== SPTAN1, Spectrin alpha, non-erythrocytic 1, Canis lupus [J9P2H0] ==

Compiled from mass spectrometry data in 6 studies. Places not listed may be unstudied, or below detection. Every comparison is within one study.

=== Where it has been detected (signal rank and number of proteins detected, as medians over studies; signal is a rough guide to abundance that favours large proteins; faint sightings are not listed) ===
  MDCK cells (Canis lupus familiaris with Influenza A virus)	no. 28 of 1300 (1 study)
  SI-6 cells (Canis lupus familiaris with Influenza A virus)	no. 29 of 1300 (1 study)
  mammary tumor	no. 43 of 2000 (1 study)
  endothelial colony-forming cells	no. 450 of 7200 (1 study)
  mammary gland stroma	no. 110 of 160 (1 study)

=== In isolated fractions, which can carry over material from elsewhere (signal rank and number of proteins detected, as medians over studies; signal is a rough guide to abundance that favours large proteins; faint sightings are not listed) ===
  adipose-derived mesenchymal stem cells, culture medium	no. 43 of 770 (1 study)
  distal colon, mucus	no. 500 of 3600 (1 study)
  proximal colon, mucus	no. 540 of 3200 (1 study)
  cecum, mucus	no. 500 of 2700 (1 study)
  ileum, mucus	no. 820 of 3100 (1 study)